Oryza sativa Beta-amylase (Os09g0569200)

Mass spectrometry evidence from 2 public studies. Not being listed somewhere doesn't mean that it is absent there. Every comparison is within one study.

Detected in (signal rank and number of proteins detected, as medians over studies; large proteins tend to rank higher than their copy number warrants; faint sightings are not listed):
seed; no. 3300 of 6000 (1 study)
leaf; no. 4200 of 6200 (1 study)

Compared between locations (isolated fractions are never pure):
Oryza sativa; seed vs leaf: 2.5-fold higher (n=3)